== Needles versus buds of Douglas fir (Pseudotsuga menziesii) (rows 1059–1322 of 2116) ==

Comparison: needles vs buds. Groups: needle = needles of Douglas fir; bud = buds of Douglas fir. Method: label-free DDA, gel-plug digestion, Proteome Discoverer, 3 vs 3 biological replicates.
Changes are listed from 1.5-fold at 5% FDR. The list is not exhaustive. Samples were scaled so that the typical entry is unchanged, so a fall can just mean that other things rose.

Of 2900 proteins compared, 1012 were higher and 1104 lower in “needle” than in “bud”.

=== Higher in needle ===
gene_or_accession,description,factor,same_direction_in
PSME_00009870-RA,"aspartate aminotransferase, chloroplastic",6.5x,3/3
PSME_00050693-RA,probable histone H2A.3-like isoform 1,6.5x,3/3
PSME_00022861-RA,lysM and putative peptidoglycan-binding domain-containing protein 2-like,6.4x,3/3
PSME_00014646-RA,KH domain-containing protein At4g18375,6.4x,3/3
PSME_00043776-RA,heme-binding protein 2,6.4x,3/3
PSME_00032632-RA,Elongation factor Ts,6.4x,3/3
PSME_00002595-RA,"3-methyl-2-oxobutanoate hydroxymethyltransferase 1, mitochondrial-like",6.3x,3/3
PSME_00043898-RA,L-arabinokinase,6.3x,2/2
PSME_00031614-RA,"heat shock 70 kDa protein, mitochondrial-like",6.3x,3/3
PSME_00017404-RA,germin-like protein subfamily 2 member 1,6.3x,3/3
PSME_00032222-RA,"50S ribosomal protein L13, chloroplastic",6.3x,3/3
PSME_00046523-RA,probable protein phosphatase 2C 44,6.3x,3/3
PSME_00025544-RA,putative glucose-6-phosphate 1-epimerase,6.3x,3/3
PSME_00042465-RA,uninformative,6.3x,3/3
PSME_00040617-RA,protein fluG isoform X3,6.2x,3/3
PSME_00000864-RA,glutathione S-transferase L3-like isoform X1,6.2x,3/3
PSME_00007815-RA,"30S ribosomal protein 2, chloroplastic",6.2x,3/3
PSME_00003877-RA,sucrose synthase 2,6.2x,3/3
PSME_00036156-RA,allene oxide synthase,6.2x,3/3
PSME_00027902-RA,,6.2x,3/3
PSME_00023779-RA,probable phospholipid hydroperoxide glutathione peroxidase,6.2x,3/3
PSME_00042573-RA,ras-related protein RABC1,6.1x,3/3
PSME_00006614-RA,aldehyde dehydrogenase family 3 member H1,6.1x,3/3
PSME_00021906-RA,"D-2-hydroxyglutarate dehydrogenase, mitochondrial isoform X2",6.1x,3/3
PSME_00030113-RA,peroxidase 12,6.1x,3/3
PSME_00039272-RA,glutathione S-transferase F10-like,6x,3/3
PSME_00018465-RA,"50S ribosomal protein L9, chloroplastic",6x,3/3
PSME_00007283-RA,Cullin-associated and neddylation dissociated,6x,3/3
PSME_00013324-RA,lipase-like PAD4,6x,3/3
PSME_00009173-RA,"protein TIC110, chloroplastic-like",6x,3/3
PSME_00004871-RA,alpha-galactosidase 1-like isoform X1,6x,3/3
PSME_00039623-RA,"ribulose-1,5 bisphosphate carboxylase/oxygenase large subunit N-methyltransferase, chloroplastic",6x,3/3
PSME_00008869-RA,"linoleate 9S-lipoxygenase 5, chloroplastic-like",5.9x,2/2
PSME_00046256-RA,primary amine oxidase-like,5.9x,3/3
PSME_00003121-RA,"granule-bound starch synthase 1, chloroplastic/amyloplastic-like isoform X3",5.9x,3/3
PSME_00056369-RA,"50S ribosomal protein L6, chloroplastic-like",5.9x,3/3
PSME_00044646-RA,,5.8x,2/2
PSME_00017171-RA,NAD(P)-linked oxidoreductase superfamily protein,5.8x,3/3
PSME_00027843-RA,amidase 1-like isoform X1,5.8x,3/3
PSME_00002140-RA,actin,5.8x,3/3
PSME_00009974-RA,"Cyanate hydratase, putative",5.7x,3/3
PSME_00052443-RA,allene oxide synthase,5.7x,3/3
PSME_00052271-RA,7-deoxyloganetin glucosyltransferase-like,5.7x,3/3
PSME_00021602-RA,17.1 kDa class II heat shock protein,5.7x,3/3
PSME_00013765-RA,"aldehyde dehydrogenase family 2 member B4, mitochondrial-like",5.6x,3/3
PSME_00001855-RA,"ribonucleoprotein, chloroplast, putative",5.6x,3/3
PSME_00009571-RA,alpha-L-arabinofuranosidase 1,5.6x,3/3
PSME_00020382-RA,"outer envelope pore protein 16, chloroplastic",5.6x,3/3
PSME_00006399-RA,"5'-adenylylsulfate reductase 3, chloroplastic",5.6x,3/3
PSME_00004503-RA,probable bifunctional methylthioribulose-1-phosphate dehydratase/enolase-phosphatase E1 1,5.6x,3/3
PSME_00029052-RA,"hydroxymethylglutaryl-CoA lyase, mitochondrial-like isoform X1",5.5x,3/3
PSME_00051116-RA,"delta(3,5)-Delta(2,4)-dienoyl-CoA isomerase, mitochondrial-like",5.5x,3/3
PSME_00042061-RA,"NAD-dependent malic enzyme 62 kDa isoform, mitochondrial",5.5x,3/3
PSME_00040697-RA,LOW QUALITY PROTEIN: probable phosphomutase PMU1,5.5x,3/3
PSME_00024955-RA,BURP domain protein precursor,5.5x,3/3
PSME_00037402-RA,peroxidase 4-like,5.4x,3/3
PSME_00034789-RA,,5.4x,3/3
PSME_00008032-RA,"heat-shock protein, putative",5.4x,3/3
PSME_00039689-RA,malate dehydrogenase,5.4x,3/3
PSME_00011997-RA,plastidial pyruvate kinase 2,5.3x,3/3
PSME_00006788-RA,expansin-A8-like,5.3x,3/3
PSME_00016743-RA,"alpha-1,4 glucan phosphorylase L-2 isozyme, chloroplastic/amyloplastic",5.3x,3/3
PSME_00027723-RA,aldehyde dehydrogenase family 3 member H1-like isoform X2,5.3x,3/3
PSME_00000020-RA,NAD(P)-binding Rossmann-fold superfamily protein isoform 1,5.3x,3/3
PSME_00015374-RA,DNA mismatch repair protein MSH7 isoform X1,5.3x,3/3
PSME_00038438-RA,zeatin O-glucosyltransferase-like,5.2x,3/3
PSME_00055738-RA,pathogenesis-related protein 5-like,5.2x,3/3
PSME_00042167-RA,"transketolase, chloroplastic",5.2x,3/3
PSME_00006679-RA,alcohol dehydrogenase class-3-like,5.2x,3/3
PSME_00012512-RA,"NAD-dependent malic enzyme 62 kDa isoform, mitochondrial",5.2x,3/3
PSME_00029871-RA,"28 kDa ribonucleoprotein, chloroplastic-like",5.2x,3/3
PSME_00028912-RA,serine carboxypeptidase-like 45,5.1x,3/3
PSME_00048801-RA,probable bifunctional methylthioribulose-1-phosphate dehydratase/enolase-phosphatase E1 1 isoform X2,5.1x,3/3
PSME_00012511-RA,"NAD-dependent malic enzyme 62 kDa isoform, mitochondrial-like",5.1x,3/3
PSME_00012513-RA,glutamate decarboxylase 1,5x,3/3
PSME_00028556-RA,putative formamidase C869.04 isoform X3,5x,3/3
PSME_00030563-RA,organellar oligopeptidase A,5x,3/3
PSME_00024375-RA,probable glutamate carboxypeptidase 2,4.9x,3/3
PSME_00043997-RA,"ADP,ATP carrier protein 2, chloroplastic",4.9x,3/3
PSME_00019854-RA,lipase-like PAD4,4.9x,3/3
PSME_00056852-RA,trafficking protein particle complex subunit 12,4.8x,3/3
PSME_00027173-RA,,4.8x,3/3
PSME_00013870-RA,"probable hydroxyacylglutathione hydrolase 2, chloroplast-like",4.8x,3/3
PSME_00000513-RA,protein DJ-1 homolog D-like isoform X2,4.8x,3/3
PSME_00031819-RA,glutathione S-transferase omega-like 2,4.8x,3/3
PSME_00017292-RA,"3-deoxy-manno-octulosonate cytidylyltransferase, mitochondrial-like",4.8x,3/3
PSME_00016087-RA,thaumatin-like protein,4.7x,3/3
PSME_00000001-RA,Superoxide dismutase,4.7x,3/3
PSME_00027058-RA,extensin-2-like,4.7x,3/3
PSME_00030154-RA,(+)-neomenthol dehydrogenase-like isoform X1,4.7x,3/3
PSME_00008890-RA,asparagine synthetase,4.7x,3/3
PSME_00001460-RA,"ATP-dependent Clp protease proteolytic subunit 3, chloroplastic",4.7x,3/3
PSME_00030564-RA,probable cytosolic oligopeptidase A,4.7x,3/3
PSME_00025089-RA,"L-ascorbate peroxidase 3, peroxisomal",4.7x,3/3
PSME_00030537-RA,"UPF0051 protein ABCI8, chloroplastic",4.7x,3/3
PSME_00019422-RA,"33 kDa ribonucleoprotein, chloroplastic",4.7x,3/3
PSME_00002434-RA,expansin-like protein precursor,4.7x,3/3
PSME_00006654-RA,"3-ketoacyl-CoA thiolase 2, peroxisomal",4.6x,3/3
PSME_00052480-RA,scopoletin glucosyltransferase,4.6x,3/3
PSME_00022438-RA,glycerophosphodiester phosphodiesterase GDPD6-like,4.6x,3/3
PSME_00032420-RA,pirin-like protein isoform X3,4.6x,3/3
PSME_00009972-RA,"glyceraldehyde-3-phosphate dehydrogenase, cytosolic",4.6x,3/3
PSME_00031912-RA,"bifunctional L-3-cyanoalanine synthase/cysteine synthase 2, mitochondrial isoform X1",4.6x,3/3
PSME_00031680-RA,"delta-aminolevulinic acid dehydratase, chloroplastic isoform X1",4.6x,3/3
PSME_00037040-RA,protein MOTHER of FT and TF 1,4.6x,3/3
PSME_00025735-RA,"50S ribosomal protein L11, chloroplastic isoform X2",4.6x,3/3
PSME_00052836-RA,aspartic proteinase nepenthesin-1-like,4.6x,3/3
PSME_00055559-RA,"3-oxo-Delta(4,5)-steroid 5-beta-reductase",4.6x,3/3
PSME_00010293-RA,apolipoprotein D,4.5x,3/3
PSME_00034384-RA,Isocitrate/isopropylmalate dehydrogenase family protein isoform 1,4.5x,3/3
PSME_00028317-RA,NADH-cytochrome b5 reductase-like protein,4.5x,3/3
PSME_00020175-RA,uninformative,4.5x,3/3
PSME_00007528-RA,universal stress protein A-like protein,4.5x,3/3
PSME_00010664-RA,polypyrimidine tract-binding protein homolog 1-like isoform X1,4.5x,3/3
PSME_00024738-RA,cationic peroxidase 1-like,4.5x,3/3
PSME_00036991-RA,not_annotated,4.5x,3/3
PSME_00049884-RA,protein SRG1,4.4x,2/2
PSME_00015562-RA,nucleoside diphosphate kinase 3-like,4.4x,3/3
PSME_00020438-RA,aquaporin PIP1-3-like,4.4x,3/3
PSME_00016649-RA,LOW QUALITY PROTEIN: CO(2)-response secreted protease,4.4x,3/3
PSME_00014224-RA,probable carboxylesterase 15,4.4x,3/3
PSME_00039738-RA,cytochrome P450 CYP736A12-like,4.4x,3/3
PSME_00041976-RA,dihydropyrimidinase,4.4x,3/3
PSME_00010533-RA,60S ribosomal protein L18-2-like,4.4x,3/3
PSME_00022125-RA,12-oxophytodienoate reductase 2-like isoform X1,4.3x,3/3
PSME_00011666-RA,Senescence/dehydration-associated protein-related isoform 3,4.3x,3/3
PSME_00013947-RA,hsp70-Hsp90 organizing protein 3,4.3x,3/3
PSME_00004541-RA,"Purple acid phosphatase precursor, putative",4.3x,3/3
PSME_00024088-RA,strictosidine synthase 3-like,4.3x,2/2
PSME_00019261-RA,protein RST1,4.3x,3/3
PSME_00045450-RA,Ferredoxin-related,4.2x,3/3
PSME_00045008-RA,2-methylene-furan-3-one reductase-like,4.2x,3/3

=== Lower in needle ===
id,protein_name,factor,same_direction_in
PSME_00031168-RA,T-complex protein 1 subunit epsilon-like,3.6x,3/3
PSME_00032391-RA,exocyst complex component SEC10,3.6x,2/2
PSME_00042934-RA,FAS-associated factor 2,3.6x,3/3
PSME_00041582-RA,protein FAM188A,3.5x,3/3
PSME_00027719-RA,"uv excision repair protein rad23, putative",3.5x,3/3
PSME_00020215-RA,"6-phosphogluconate dehydrogenase, decarboxylating 1, chloroplastic-like isoform X3",3.5x,3/3
PSME_00030838-RA,probable carboxylesterase 8-like,3.5x,3/3
PSME_00017674-RA,probable methyltransferase PMT14,3.5x,3/3
PSME_00015081-RA,actin-7-like,3.5x,3/3
PSME_00036920-RA,nucleolar protein 56-like,3.5x,3/3
PSME_00011022-RA,NHP2-like protein 1 isoform X2,3.5x,2/2
PSME_00003381-RA,senescence/dehydration-associated protein,3.5x,3/3
PSME_00037338-RA,"BAHD family acyltransferase, clade V",3.5x,3/3
PSME_00016881-RA,40S ribosomal protein S3a-like,3.5x,3/3
PSME_00049036-RA,probable methyltransferase PMT3,3.5x,2/2
PSME_00056062-RA,probable rhamnose biosynthetic enzyme 1,3.5x,3/3
PSME_00032374-RA,UDP-D-apiose/UDP-D-xylose synthase 2,3.5x,3/3
PSME_00001927-RA,alanine aminotransferase 2,3.5x,2/2
PSME_00052601-RA,methyl-CpG-binding domain-containing protein 11-like,3.5x,3/3
PSME_00008482-RA,3-oxoacyl-synthase III,3.4x,3/3
PSME_00040920-RA,histone H4-like,3.4x,3/3
PSME_00024386-RA,E3 ubiquitin-protein ligase ORTHRUS 2 isoform X1,3.4x,3/3
PSME_00047154-RA,not_annotated,3.4x,3/3
PSME_00047810-RA,"40S ribosomal protein S25, putative",3.4x,3/3
PSME_00056175-RA,"translocase of chloroplast 120, chloroplastic-like isoform X1",3.4x,3/3
PSME_00046864-RA,cell division cycle 5-like protein,3.4x,3/3
PSME_00031690-RA,transcription factor BTF3 homolog 4-like isoform X1,3.4x,3/3
PSME_00020212-RA,guanylate-binding protein 5,3.4x,3/3
PSME_00054687-RA,guanine nucleotide-binding protein subunit beta-like protein,3.3x,3/3
PSME_00051409-RA,"naringenin,2-oxoglutarate 3-dioxygenase-like",3.3x,3/3
PSME_00016677-RA,"Eukaryotic translation initiation factor-related, putative isoform 3",3.3x,3/3
PSME_00029621-RA,Actin 7 isoform 1,3.3x,3/3
PSME_00002590-RA,"4-hydroxy-tetrahydrodipicolinate synthase, chloroplastic-like",3.3x,2/2
PSME_00005897-RA,eukaryotic translation initiation factor 3 subunit J-like isoform X2,3.3x,3/3
PSME_00035171-RA,probable UMP/CMP kinase 3 isoform X1,3.3x,3/3
PSME_00002123-RA,DNA damage-binding protein 1,3.3x,3/3
PSME_00008345-RA,E3 ubiquitin-protein ligase RGLG2,3.3x,3/3
PSME_00000032-RA,probable GPI-anchored adhesin-like protein PGA55 isoform X2,3.3x,2/2
PSME_00053002-RA,not_annotated,3.3x,3/3
PSME_00031388-RA,probable prolyl 4-hydroxylase 3,3.3x,3/3
PSME_00014843-RA,SKP1-like protein 1A,3.3x,3/3
PSME_00035642-RA,sucrose nonfermenting 4-like protein isoform X2,3.3x,3/3
PSME_00049304-RA,probable leucine-rich repeat receptor-like protein kinase At1g35710,3.3x,3/3
PSME_00039816-RA,DNA-binding protein DDB_G0278111-like isoform X2,3.3x,2/2
PSME_00009108-RA,dynamin-related protein 3A,3.3x,3/3
PSME_00000474-RA,mitotic checkpoint protein BUB3.1,3.3x,3/3
PSME_00008017-RA,poly(rC)-binding protein 1 isoform X1,3.3x,3/3
PSME_00018457-RA,T-complex protein 1 subunit beta-like,3.2x,3/3
PSME_00043118-RA,not_annotated,3.2x,3/3
PSME_00001771-RA,eukaryotic translation initiation factor 5A-3,3.2x,3/3
PSME_00019362-RA,ubiquitin carboxyl-terminal hydrolase isozyme L3 isoform X1,3.2x,3/3
PSME_00055106-RA,,3.2x,3/3
PSME_00003830-RA,,3.2x,3/3
PSME_00018352-RA,tubulin beta chain,3.2x,3/3
PSME_00023357-RA,2-hydroxyacyl-CoA lyase,3.2x,3/3
PSME_00050456-RA,"single-stranded DNA-binding protein, mitochondrial",3.2x,3/3
PSME_00011146-RA,alpha-L-fucosidase 2,3.2x,3/3
PSME_00005636-RA,pyrophosphate--fructose 6-phosphate 1-phosphotransferase subunit beta,3.2x,3/3
PSME_00029619-RA,poly(rC)-binding protein 1-like,3.2x,3/3
PSME_00050444-RA,small ubiquitin-related modifier 1,3.2x,3/3
PSME_00013626-RA,Coatomer subunit delta,3.2x,3/3
PSME_00034584-RA,serine/threonine-protein phosphatase PP1 isoform X1,3.2x,2/2
PSME_00013743-RA,developmentally-regulated G-protein 3,3.2x,3/3
PSME_00034449-RA,"G2484-1 protein, putative isoform 1",3.1x,3/3
PSME_00032929-RA,cytosolic Fe-S cluster assembly factor NBP35,3.1x,3/3
PSME_00007206-RA,protein BONZAI 1-like,3.1x,3/3
PSME_00002229-RA,60S ribosomal protein L13a-4,3.1x,3/3
PSME_00036239-RA,high mobility group B protein 1-like,3.1x,3/3
PSME_00001496-RA,cyclase-associated protein 1,3.1x,3/3
PSME_00010799-RA,phosducin-like protein 3 isoform X1,3.1x,3/3
PSME_00033304-RA,60S ribosomal protein L35-like,3.1x,2/2
PSME_00039725-RA,"mannan endo-1,4-beta-mannosidase 7",3.1x,3/3
PSME_00003459-RA,"stromal 70 kDa heat shock-related protein, chloroplastic-like",3.1x,3/3
PSME_00019484-RA,putative eukaryotic translation initiation factor 5-2,3.1x,3/3
PSME_00049163-RA,glycine-rich RNA-binding protein blt801-like,3.1x,3/3
PSME_00029685-RA,endoplasmic oxidoreductin-2-like isoform X1,3.1x,2/2
PSME_00031056-RA,peroxidase 12-like,3.1x,2/2
PSME_00028723-RA,polyadenylate-binding protein 5,3.1x,3/3
PSME_00015628-RA,60S ribosomal protein L27-3,3.1x,3/3
PSME_00032468-RA,"ubiquitin conjugating enzyme 8, E2",3.1x,3/3
PSME_00039570-RA,,3x,3/3
PSME_00018861-RA,T-complex protein 1 subunit theta-like,3x,3/3
PSME_00010906-RA,"acetolactate synthase small subunit 1, chloroplastic-like",3x,3/3
PSME_00000557-RA,vacuolar-processing enzyme,3x,3/3
PSME_00052104-RA,protein mago nashi homolog,3x,3/3
PSME_00045635-RA,40S ribosomal protein S18,3x,3/3
PSME_00034116-RA,nodal modulator 3,3x,3/3
PSME_00036946-RA,KH domain-containing protein At4g18375-like,3x,3/3
PSME_00001932-RA,"alanine aminotransferase 2, mitochondrial-like",3x,3/3
PSME_00014795-RA,ubiquitin-conjugating enzyme E2 variant 1D,3x,3/3
PSME_00032683-RA,CO(2)-response secreted protease-like,3x,3/3
PSME_00008876-RA,"(R,S)-reticuline 7-O-methyltransferase",3x,2/2
PSME_00019974-RA,UBP1-associated protein 2C,3x,3/3
PSME_00026778-RA,"multiple organellar RNA editing factor 2, chloroplastic-like",2.9x,3/3
PSME_00012066-RA,dynamin-related protein 4C-like,2.9x,3/3
PSME_00035770-RA,nuclear pore complex protein NUP50A,2.9x,3/3
PSME_00034056-RA,omega-hydroxypalmitate O-feruloyl transferase-like isoform X2,2.9x,3/3
PSME_00006284-RA,E3 ubiquitin-protein ligase UPL1-like,2.9x,3/3
PSME_00012389-RA,phosphomannomutase-like isoform X2,2.9x,3/3
PSME_00020924-RA,probable cytosolic iron-sulfur protein assembly protein CIAO1 homolog isoform X2,2.9x,3/3
PSME_00000976-RA,hsp70-binding protein 1-like,2.9x,3/3
PSME_00040504-RA,thioredoxin domain-containing protein 9 homolog,2.9x,3/3
PSME_00023147-RA,beta-D-xylosidase 1-like,2.9x,3/3
PSME_00009009-RA,adenosylhomocysteinase 1-like isoform X1,2.9x,3/3
PSME_00017110-RA,tRNA-dihydrouridine(47) synthase,2.9x,3/3
PSME_00025034-RA,phosphoribosylamine--glycine ligase,2.9x,3/3
PSME_00034630-RA,signal recognition particle subunit SRP72,2.9x,3/3
PSME_00034634-RA,dolichyl-diphosphooligosaccharide--protein glycosyltransferase subunit STT3B,2.9x,3/3
PSME_00007653-RA,40S ribosomal protein S19-3,2.9x,3/3
PSME_00025967-RA,calreticulin-like,2.9x,3/3
PSME_00015001-RA,villin-3,2.9x,2/2
PSME_00006612-RA,polypyrimidine tract-binding protein homolog 3-like isoform X1,2.9x,3/3
PSME_00032525-RA,probable histone-arginine methyltransferase 1.3,2.9x,3/3
PSME_00014230-RA,26S proteasome non-ATPase regulatory subunit 4 homolog,2.8x,3/3
PSME_00019437-RA,"pyruvate kinase, cytosolic isozyme-like",2.8x,3/3
PSME_00018456-RA,T-complex protein 1 subunit beta,2.8x,3/3
PSME_00028783-RA,U4/U6 small nuclear ribonucleoprotein Prp31,2.8x,3/3
PSME_00020553-RA,phenazine biosynthesis-like domain-containing protein 2 isoform X2,2.8x,3/3
PSME_00005544-RA,TCP-1/cpn60 chaperonin family protein,2.8x,3/3
PSME_00044294-RA,60S acidic ribosomal protein P0-like,2.8x,3/3
PSME_00038361-RA,methyl-CpG-binding domain-containing protein 11-like,2.8x,3/3
PSME_00013615-RA,Endoplasmic reticulum vesicle transporter protein isoform 1,2.8x,3/3
PSME_00036632-RA,eukaryotic translation initiation factor isoform 4G-1-like,2.8x,3/3
PSME_00018305-RA,probable nucleoredoxin 1,2.8x,3/3
PSME_00000781-RA,DNA gyrase subunit A,2.8x,3/3
PSME_00005303-RA,heat shock protein 90-1,2.8x,3/3
PSME_00014556-RA,elongation factor 1-alpha isoform 1,2.8x,3/3
PSME_00011086-RA,60S ribosomal protein L7a,2.8x,3/3
PSME_00025506-RA,"60S ribosomal protein L8, putative",2.8x,3/3
PSME_00021229-RA,anthocyanidin reductase,2.8x,3/3
PSME_00026715-RA,10 kDa chaperonin-like,2.8x,3/3
PSME_00002423-RA,"ribosome-recycling factor, chloroplastic isoform X1",2.8x,3/3